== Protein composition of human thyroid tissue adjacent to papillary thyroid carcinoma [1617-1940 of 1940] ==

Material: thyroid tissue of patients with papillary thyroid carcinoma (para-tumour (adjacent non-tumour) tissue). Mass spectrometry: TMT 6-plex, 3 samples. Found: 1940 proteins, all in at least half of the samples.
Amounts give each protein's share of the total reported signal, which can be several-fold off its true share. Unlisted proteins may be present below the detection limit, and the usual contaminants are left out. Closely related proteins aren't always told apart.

rank	gene	protein name	amount (ppm)	found in
1617	MRRF	Ribosome-recycling factor, mitochondrial	19	3/3
1618	TST	Thiosulfate sulfurtransferase	19	3/3
1619	CFHR3	Complement factor H-related protein 3	19	3/3
1620	RCN3	Reticulocalbin-3	19	3/3
1621	FAM3C	Protein FAM3C	19	3/3
1622	CSTF3	Cleavage stimulation factor subunit 3	19	3/3
1623	SLC27A6	Long-chain fatty acid transport protein 6	19	3/3
1624	GMPPB	Mannose-1-phosphate guanylyltransferase catalytic subunit beta	19	3/3
1625	MRPL9	Large ribosomal subunit protein bL9m	19	3/3
1626	MXRA8	Matrix remodeling-associated protein 8	19	3/3
1627	RCC1	Regulator of chromosome condensation	19	3/3
1628	GYG1	Glycogenin-1	19	3/3
1629	SPRYD4	SPRY domain-containing protein 4	19	3/3
1630	SRSF9	Serine/arginine-rich splicing factor 9	19	3/3
1631	SNRPN	Small nuclear ribonucleoprotein-associated protein N	19	3/3
1632	ENOSF1	Mitochondrial enolase superfamily member 1	19	3/3
1633	AFG3L2	Mitochondrial inner membrane m-AAA protease component AFG3L2	19	3/3
1634	C16orf89	UPF0764 protein C16orf89	19	3/3
1635	PSMB9	Proteasome subunit beta type-9	19	3/3
1636	EEFSEC	Selenocysteine-specific elongation factor	19	3/3
1637	GOLGA3	Golgin subfamily A member 3	19	3/3
1638	NT5C	5'(3')-deoxyribonucleotidase, cytosolic type	19	3/3
1639	ABCB6	ATP-binding cassette sub-family B member 6	19	3/3
1640	ITPR3	Inositol 1,4,5-trisphosphate-gated calcium channel ITPR3	19	3/3
1641	ANXA9	Annexin A9	19	3/3
1642	BLVRA	Biliverdin reductase A	19	3/3
1643	ISCA2	Iron-sulfur cluster assembly 2 homolog, mitochondrial	18	3/3
1644	SCRIB	Protein scribble homolog	18	3/3
1645	PUS1	Pseudouridylate synthase 1 homolog	18	3/3
1646	SHMT1	Serine hydroxymethyltransferase, cytosolic	18	3/3
1647	GLYR1	Cytokine-like nuclear factor N-PAC	18	3/3
1648	RBM47	RNA-binding protein 47	18	3/3
1649	PSMD1	26S proteasome non-ATPase regulatory subunit 1	18	3/3
1650	DOCK11	Dedicator of cytokinesis protein 11	18	3/3
1651	SHTN1	Shootin-1	18	3/3
1652	SMPDL3B	Acid sphingomyelinase-like phosphodiesterase 3b	18	3/3
1653	RFTN1	Raftlin	18	3/3
1654	VPS13C	Intermembrane lipid transfer protein VPS13C	18	3/3
1655	AP3D1	AP-3 complex subunit delta-1	18	3/3
1656	SFXN1	Sideroflexin-1	18	3/3
1657	PDIA5	Protein disulfide-isomerase A5	18	3/3
1658	ITPR1	Inositol 1,4,5-trisphosphate-gated calcium channel ITPR1	18	3/3
1659	HIP1	Huntingtin-interacting protein 1	18	3/3
1660	ARAP1	Arf-GAP with Rho-GAP domain, ANK repeat and PH domain-containing protein 1	18	3/3
1661	MTMR9	Myotubularin-related protein 9	18	3/3
1662	TRA2A	Transformer-2 protein homolog alpha	18	3/3
1663	PODN	Podocan	18	3/3
1664	SEC11A	Signal peptidase complex catalytic subunit SEC11A	17	3/3
1665	ZYX	Zyxin	17	3/3
1666	PITHD1	PITH domain-containing protein 1	17	3/3
1667	EIF3K	Eukaryotic translation initiation factor 3 subunit K	17	3/3
1668	SAMM50	Sorting and assembly machinery component 50 homolog	17	3/3
1669	MBOAT7	Membrane-bound acylglycerophosphatidylinositol O-acyltransferase MBOAT7	17	3/3
1670	CRABP2	Cellular retinoic acid-binding protein 2	17	3/3
1671	EPX	Eosinophil peroxidase	17	3/3
1672	PMVK	Phosphomevalonate kinase	17	3/3
1673	FYCO1	FYVE and coiled-coil domain-containing protein 1	17	3/3
1674	CAMK2D	Calcium/calmodulin-dependent protein kinase type II subunit delta	17	3/3
1675	NDUFAF2	NADH dehydrogenase [ubiquinone] 1 alpha subcomplex assembly factor 2	17	3/3
1676	CD151	CD151 antigen	17	3/3
1677	MTX1	Metaxin-1	17	3/3
1678	LNPEP	Leucyl-cystinyl aminopeptidase	17	3/3
1679	ATP5ME	ATP synthase F(0) complex subunit e, mitochondrial	17	3/3
1680	SDHB	Succinate dehydrogenase [ubiquinone] iron-sulfur subunit, mitochondrial	16	3/3
1681	MFAP5	Microfibrillar-associated protein 5	16	3/3
1682	FKBP4	Peptidyl-prolyl cis-trans isomerase FKBP4	16	3/3
1683	XPO1	Exportin-1	16	3/3
1684	C1QBP	Complement component 1 Q subcomponent-binding protein, mitochondrial	16	3/3
1685	HMGCL	Hydroxymethylglutaryl-CoA lyase, mitochondrial	16	3/3
1686	WDR11	WD repeat-containing protein 11	16	3/3
1687	PABPC3	Polyadenylate-binding protein 3	16	3/3
1688	ATP6V0A1	V-type proton ATPase 116 kDa subunit a 1	16	3/3
1689	RETREG3	Reticulophagy regulator 3	16	3/3
1690	EPS8L1	Epidermal growth factor receptor kinase substrate 8-like protein 1	16	3/3
1691	MMP9	Matrix metalloproteinase-9	16	3/3
1692	PURB	Transcriptional regulator protein Pur-beta	16	3/3
1693	GOLPH3	Golgi phosphoprotein 3	16	3/3
1694	RANGAP1	Ran GTPase-activating protein 1	16	3/3
1695	COPS7A	COP9 signalosome complex subunit 7a	16	3/3
1696	MTCH1	Mitochondrial carrier homolog 1	16	3/3
1697	SLC17A5	Sialin	16	3/3
1698	MEGF8	Multiple epidermal growth factor-like domains protein 8	16	3/3
1699	FCGBP	IgGFc-binding protein	16	3/3
1700	PDLIM4	PDZ and LIM domain protein 4	16	3/3
1701	SSBP1	Single-stranded DNA-binding protein, mitochondrial	16	3/3
1702	TOLLIP	Toll-interacting protein	16	3/3
1703	MPO	Myeloperoxidase	16	3/3
1704	DCAKD	Dephospho-CoA kinase domain-containing protein	16	3/3
1705	UBE2O	(E3-independent) E2 ubiquitin-conjugating enzyme	16	3/3
1706	NUDT5	ADP-sugar pyrophosphatase	15	3/3
1707	FHIP2A	FHF complex subunit HOOK interacting protein 2A	15	3/3
1708	CD14	Monocyte differentiation antigen CD14	15	3/3
1709	ME2	NAD-dependent malic enzyme, mitochondrial	15	3/3
1710	ALDH18A1	Delta-1-pyrroline-5-carboxylate synthase	15	3/3
1711	DBT	Lipoamide acyltransferase component of branched-chain alpha-keto acid dehydrogenase complex, mitochondrial	15	3/3
1712	LIMCH1	LIM and calponin homology domains-containing protein 1	15	3/3
1713	GNL1	Guanine nucleotide-binding protein-like 1	15	3/3
1714	STXBP3	Syntaxin-binding protein 3	15	3/3
1715	SEH1L	Nucleoporin SEH1	15	3/3
1716	SPTLC1	Serine palmitoyltransferase 1	15	3/3
1717	RAB34	Ras-related protein Rab-34	15	3/3
1718	NANS	N-acetylneuraminate-9-phosphate synthase	15	3/3
1719	TXN	Thioredoxin	15	3/3
1720	GOLGB1	Golgin subfamily B member 1	15	3/3
1721	DBI	Acyl-CoA-binding protein	14	3/3
1722	PGM2L1	Glucose 1,6-bisphosphate synthase	14	3/3
1723	PLXDC2	Plexin domain-containing protein 2	14	3/3
1724	ACSS1	Acetyl-coenzyme A synthetase 2-like, mitochondrial	14	3/3
1725	YARS2	Tyrosine--tRNA ligase, mitochondrial	14	3/3
1726	ECHDC1	Ethylmalonyl-CoA decarboxylase	14	3/3
1727	HSPA12A	Heat shock 70 kDa protein 12A	14	3/3
1728	OGT	UDP-N-acetylglucosamine--peptide N-acetylglucosaminyltransferase 110 kDa subunit	14	3/3
1729	SORT1	Sortilin	14	3/3
1730	SRSF2	Serine/arginine-rich splicing factor 2	14	3/3
1731	ADSS2	Adenylosuccinate synthetase isozyme 2	14	3/3
1732	KLC1	Kinesin light chain 1	14	3/3
1733	GYS1	Glycogen [starch] synthase, muscle	14	3/3
1734	ACIN1	Apoptotic chromatin condensation inducer in the nucleus	14	3/3
1735	TMEM245	Transmembrane protein 245	14	3/3
1736	RBM10	RNA-binding protein 10	14	3/3
1737	HPRT1	Hypoxanthine-guanine phosphoribosyltransferase	14	3/3
1738	QDPR	Dihydropteridine reductase	14	3/3
1739	IGHV5-51	Immunoglobulin heavy variable 5-51	14	3/3
1740	BAG6	Large proline-rich protein BAG6	14	3/3
1741	SLC27A1	Long-chain fatty acid transport protein 1	14	3/3
1742	SEL1L	Protein sel-1 homolog 1	13	3/3
1743	LAMA2	Laminin subunit alpha-2	13	3/3
1744	IYD	Iodotyrosine deiodinase 1	13	3/3
1745	LAMTOR2	Ragulator complex protein LAMTOR2	13	3/3
1746	AGR2	Anterior gradient protein 2 homolog	13	3/3
1747	ACADM	Medium-chain specific acyl-CoA dehydrogenase, mitochondrial	13	3/3
1748	CLN5	Bis(monoacylglycero)phosphate synthase CLN5	13	3/3
1749	PPFIBP1	Liprin-beta-1	13	3/3
1750	CKMT1A	Creatine kinase U-type, mitochondrial	13	3/3
1751	PYGL	Glycogen phosphorylase, liver form	13	3/3
1752	EMC3	ER membrane protein complex subunit 3	13	3/3
1753	VAMP3	Vesicle-associated membrane protein 3	13	3/3
1754	LPP	Lipoma-preferred partner	13	3/3
1755	MNDA	Myeloid cell nuclear differentiation antigen	13	3/3
1756	GET4	Golgi to ER traffic protein 4 homolog	13	3/3
1757	DNAJB1	DnaJ homolog subfamily B member 1	13	3/3
1758	IKBIP	Inhibitor of nuclear factor kappa-B kinase-interacting protein	13	3/3
1759	EXOC2	Exocyst complex component 2	13	3/3
1760	PTPRM	Receptor-type tyrosine-protein phosphatase mu	13	3/3
1761	TIMM8A	Mitochondrial import inner membrane translocase subunit Tim8 A	13	3/3
1762	TOM1	Target of Myb1 membrane trafficking protein	13	3/3
1763	TOP2B	DNA topoisomerase 2-beta	13	3/3
1764	WFDC2	WAP four-disulfide core domain protein 2	13	3/3
1765	PGLYRP2	N-acetylmuramoyl-L-alanine amidase	13	3/3
1766	CLIC2	Chloride intracellular channel protein 2	12	3/3
1767	VPS51	Vacuolar protein sorting-associated protein 51 homolog	12	3/3
1768	PRPF40A	Pre-mRNA-processing factor 40 homolog A	12	3/3
1769	PRNP	Major prion protein	12	3/3
1770	ARFIP2	Arfaptin-2	12	3/3
1771	ACADL	Long-chain specific acyl-CoA dehydrogenase, mitochondrial	12	3/3
1772	DBR1	Lariat debranching enzyme	12	3/3
1773	MEPCE	7SK snRNA methylphosphate capping enzyme	12	3/3
1774	GLB1	Beta-galactosidase	12	3/3
1775	TRIM5	Tripartite motif-containing protein 5	12	3/3
1776	SPINT1	Kunitz-type protease inhibitor 1	12	3/3
1777	MECP2	Methyl-CpG-binding protein 2	12	3/3
1778	PPM1G	Protein phosphatase 1G	12	3/3
1779	XPO7	Exportin-7	12	3/3
1780	SEC23IP	SEC23-interacting protein	12	3/3
1781	STK38L	Serine/threonine-protein kinase 38-like	12	3/3
1782	DNAJA3	DnaJ homolog subfamily A member 3, mitochondrial	12	3/3
1783	ATP6V1G1	V-type proton ATPase subunit G 1	12	3/3
1784	CST6	Cystatin-M	12	3/3
1785	TRIP6	Thyroid receptor-interacting protein 6	12	3/3
1786	MROH1	Maestro heat-like repeat-containing protein family member 1	12	3/3
1787	DBN1	Drebrin	12	3/3
1788	PXDN	Peroxidasin homolog	12	3/3
1789	EIF1B	Eukaryotic translation initiation factor 1b	12	3/3
1790	EPM2AIP1	EPM2A-interacting protein 1	12	3/3
1791	ABHD12	Lysophosphatidylserine lipase ABHD12	12	3/3
1792	DERA	Deoxyribose-phosphate aldolase	12	3/3
1793	DHX30	ATP-dependent RNA helicase DHX30	11	3/3
1794	LRRC40	Leucine-rich repeat-containing protein 40	11	3/3
1795	TACO1	Translational activator of cytochrome c oxidase 1	11	3/3
1796	PLEKHA7	Pleckstrin homology domain-containing family A member 7	11	3/3
1797	PDGFRB	Platelet-derived growth factor receptor beta	11	3/3
1798	EDC4	Enhancer of mRNA-decapping protein 4	11	3/3
1799	GNS	N-acetylglucosamine-6-sulfatase	11	3/3
1800	DNM1L	Dynamin-1-like protein	11	3/3
1801	PRKACA	cAMP-dependent protein kinase catalytic subunit alpha	11	3/3
1802	VAMP2	Vesicle-associated membrane protein 2	11	3/3
1803	ACSL3	Fatty acid CoA ligase Acsl3	11	3/3
1804	ADPRS	ADP-ribosylhydrolase ARH3	11	3/3
1805	DCTN4	Dynactin subunit 4	11	3/3
1806	RBP1	Retinol-binding protein 1	11	3/3
1807	DCPS	m7GpppX diphosphatase	11	3/3
1808	ADAM17	Disintegrin and metalloproteinase domain-containing protein 17	11	3/3
1809	PCCB	Propionyl-CoA carboxylase beta chain, mitochondrial	11	3/3
1810	VPS16	Vacuolar protein sorting-associated protein 16 homolog	11	3/3
1811	ITGB4	Integrin beta-4	11	3/3
1812	RNF213	E3 ubiquitin-protein ligase RNF213	11	3/3
1813	GLUL	Glutamine synthetase	11	3/3
1814	ASL	Argininosuccinate lyase	10	3/3
1815	SEPHS1	Selenide, water dikinase 1	10	3/3
1816	PIGT	GPI-anchor transamidase component PIGT	10	3/3
1817	FDPS	Farnesyl pyrophosphate synthase	10	3/3
1818	RUFY1	RUN and FYVE domain-containing protein 1	10	3/3
1819	VBP1	Prefoldin subunit 3	10	3/3
1820	PEA15	Astrocytic phosphoprotein PEA-15	10	3/3
1821	EIF3I	Eukaryotic translation initiation factor 3 subunit I	10	3/3
1822	SH3GLB2	Endophilin-B2	10	3/3
1823	IGF2BP2	Insulin-like growth factor 2 mRNA-binding protein 2	10	3/3
1824	RNF170	E3 ubiquitin-protein ligase RNF170	9.9	3/3
1825	SERPINF1	Pigment epithelium-derived factor	9.8	3/3
1826	CCDC47	PAT complex subunit CCDC47	9.8	3/3
1827	AKAP13	A-kinase anchor protein 13	9.8	3/3
1828	DNMT1	DNA (cytosine-5)-methyltransferase 1	9.8	3/3
1829	DUOX2	Dual oxidase 2	9.7	3/3
1830	RASAL1	RasGAP-activating-like protein 1	9.7	3/3
1831	ARHGAP18	Rho GTPase-activating protein 18	9.7	3/3
1832	HMGB2	High mobility group protein B2	9.7	3/3
1833	USP9X	Ubiquitin carboxyl-terminal hydrolase 9X	9.6	3/3
1834	LSR	Lipolysis-stimulated lipoprotein receptor	9.5	3/3
1835	THEM6	Protein THEM6	9.5	3/3
1836	TWF2	Twinfilin-2	9.4	3/3
1837	PSMD10	26S proteasome non-ATPase regulatory subunit 10	9.3	3/3
1838	RBM39	RNA-binding protein 39	9.3	3/3
1839	AFAP1L2	Actin filament-associated protein 1-like 2	9.2	3/3
1840	MYO6	Unconventional myosin-VI	9.2	3/3
1841	BCKDHB	2-oxoisovalerate dehydrogenase subunit beta, mitochondrial	9.2	3/3
1842	ATOX1	Copper transport protein ATOX1	9.2	3/3
1843	GATD1	Glutamine amidotransferase-like class 1 domain-containing protein 1	9.1	3/3
1844	HS1BP3	HCLS1-binding protein 3	9.1	3/3
1845	ZSCAN18	Zinc finger and SCAN domain-containing protein 18	9.1	3/3
1846	HEATR1	HEAT repeat-containing protein 1	9.1	3/3
1847	UBXN1	UBX domain-containing protein 1	9	3/3
1848	EML3	Echinoderm microtubule-associated protein-like 3	9	3/3
1849	CDC42BPB	Serine/threonine-protein kinase MRCK beta	8.9	3/3
1850	GNPDA1	Glucosamine-6-phosphate deaminase 1	8.8	3/3
1851	TBL2	Transducin beta-like protein 2	8.8	3/3
1852	RBP4	Retinol-binding protein 4	8.8	3/3
1853	PPM1F	Protein phosphatase 1F	8.7	3/3
1854	PSMD13	26S proteasome non-ATPase regulatory subunit 13	8.5	3/3
1855	IST1	IST1 homolog	8.5	3/3
1856	NDUFS6	NADH dehydrogenase [ubiquinone] iron-sulfur protein 6, mitochondrial	8.5	3/3
1857	IPO5	Importin-5	8.4	3/3
1858	SYMPK	Symplekin	8.4	3/3
1859	PITPNA	Phosphatidylinositol transfer protein alpha isoform	8.4	3/3
1860	CLDN3	Claudin-3	8.4	3/3
1861	AP1M1	AP-1 complex subunit mu-1	8.4	3/3
1862	ENG	Endoglin	8.4	3/3
1863	KIF2A	Kinesin-like protein KIF2A	8.2	3/3
1864	SMU1	WD40 repeat-containing protein SMU1	8.2	3/3
1865	LLGL1	Lethal(2) giant larvae protein homolog 1	8.2	3/3
1866	ISOC2	Isochorismatase domain-containing protein 2	7.7	3/3
1867	EMC1	ER membrane protein complex subunit 1	7.7	3/3
1868	ADO	2-aminoethanethiol dioxygenase	7.7	3/3
1869	TMED9	Transmembrane emp24 domain-containing protein 9	7.7	3/3
1870	GNA11	Guanine nucleotide-binding protein subunit alpha-11	7.6	3/3
1871	DOCK9	Dedicator of cytokinesis protein 9	7.6	3/3
1872	SNX9	Sorting nexin-9	7.4	3/3
1873	USP7	Ubiquitin carboxyl-terminal hydrolase 7	7.4	3/3
1874	ARHGEF2	Rho guanine nucleotide exchange factor 2	7.3	3/3
1875	PAXX	Protein PAXX	7.3	3/3
1876	ANKRD17	Ankyrin repeat domain-containing protein 17	7.3	3/3
1877	NCLN	BOS complex subunit NCLN	7.3	3/3
1878	SRP68	Signal recognition particle subunit SRP68	7.2	3/3
1879	PON2	Serum paraoxonase/arylesterase 2	7.1	3/3
1880	LRRFIP1	Leucine-rich repeat flightless-interacting protein 1	7.1	3/3
1881	PTGES2	Prostaglandin E synthase 2	7.1	3/3
1882	OXCT1	Succinyl-CoA:3-ketoacid coenzyme A transferase 1, mitochondrial	7.1	3/3
1883	MMS19	MMS19 nucleotide excision repair protein homolog	7.1	3/3
1884	PDXDC1	Pyridoxal-dependent decarboxylase domain-containing protein 1	7	3/3
1885	INF2	Inverted formin-2	6.9	3/3
1886	CD109	CD109 antigen	6.9	3/3
1887	BLMH	Bleomycin hydrolase	6.9	3/3
1888	CDH13	Cadherin-13	6.8	3/3
1889	AIMP2	Aminoacyl tRNA synthase complex-interacting multifunctional protein 2	6.8	3/3
1890	PLEK	Pleckstrin	6.6	3/3
1891	GNAQ	Guanine nucleotide-binding protein G(q) subunit alpha	6.6	3/3
1892	CLSTN1	Calsyntenin-1	6.6	3/3
1893	SEC13	Protein SEC13 homolog	6.5	3/3
1894	STAT6	Signal transducer and activator of transcription 6	6.5	3/3
1895	RRAGC	Ras-related GTP-binding protein C	6.4	3/3
1896	EXOSC7	Exosome complex component RRP42	6.2	3/3
1897	YKT6	Synaptobrevin homolog YKT6	6.2	3/3
1898	MYO1B	Unconventional myosin-Ib	6.2	3/3
1899	CBX3	Chromobox protein homolog 3	6.1	3/3
1900	PLIN1	Perilipin-1	6.1	3/3
1901	PTGS1	Prostaglandin G/H synthase 1	6	3/3
1902	ACAD8	Isobutyryl-CoA dehydrogenase, mitochondrial	5.9	3/3
1903	POLR2H	DNA-directed RNA polymerases I, II, and III subunit RPABC3	5.9	3/3
1904	GGA2	ADP-ribosylation factor-binding protein GGA2	5.9	3/3
1905	GALNT2	Polypeptide N-acetylgalactosaminyltransferase 2	5.8	3/3
1906	AMY2B	Alpha-amylase 2B	5.7	3/3
1907	AMY2A	Pancreatic alpha-amylase	5.7	3/3
1908	P04745		5.7	3/3
1909	HTRA1	Serine protease HTRA1	5.6	3/3
1910	CSNK2B	Casein kinase II subunit beta	5.4	3/3
1911	VPS18	Vacuolar protein sorting-associated protein 18 homolog	5.3	3/3
1912	CRNKL1	Crooked neck-like protein 1	5.3	3/3
1913	FHOD1	FH1/FH2 domain-containing protein 1	5.2	3/3
1914	UBA2	SUMO-activating enzyme subunit 2	5.1	3/3
1915	OAT	Ornithine aminotransferase, mitochondrial	5.1	3/3
1916	NDUFAF3	NADH dehydrogenase [ubiquinone] 1 alpha subcomplex assembly factor 3	5	3/3
1917	MCCC1	Methylcrotonoyl-CoA carboxylase subunit alpha, mitochondrial	4.8	3/3
1918	SARG	Specifically androgen-regulated gene protein	4.7	3/3
1919	LSM1	U6 snRNA-associated Sm-like protein LSm1	4.6	3/3
1920	AFM	Afamin	4.5	3/3
1921	MDK	Midkine	4.4	3/3
1922	EIF2B4	Translation initiation factor eIF2B subunit delta	4.3	3/3
1923	AGL	Glycogen debranching enzyme	4.3	3/3
1924	DYNC1I2	Cytoplasmic dynein 1 intermediate chain 2	4.2	3/3
1925	DAZAP1	DAZ-associated protein 1	4.2	3/3
1926	ARVCF	Splicing regulator ARVCF	4	3/3
1927	RCN2	Reticulocalbin-2	3.9	3/3
1928	METAP2	Methionine aminopeptidase 2	3.7	3/3
1929	PCSK2	Neuroendocrine convertase 2	3.7	3/3
1930	FAM169A	Soluble lamin-associated protein of 75 kDa	3.7	3/3
1931	VPS36	Vacuolar protein-sorting-associated protein 36	3.4	3/3
1932	FLAD1	FAD synthase	3.4	3/3
1933	RBKS	Ribokinase	3.3	3/3
1934	COG4	Conserved oligomeric Golgi complex subunit 4	3.2	3/3
1935	STARD10	START domain-containing protein 10	3.2	3/3
1936	P4HA2	Prolyl 4-hydroxylase subunit alpha-2	3	3/3
1937	AGPS	Alkyldihydroxyacetonephosphate synthase, peroxisomal	2.6	3/3
1938	C8A	Complement component C8 alpha chain	2.4	3/3
1939	PELP1	Proline-, glutamic acid- and leucine-rich protein 1	1.7	3/3
1940	HMGA2	High mobility group protein HMGI-C	0.27	2/3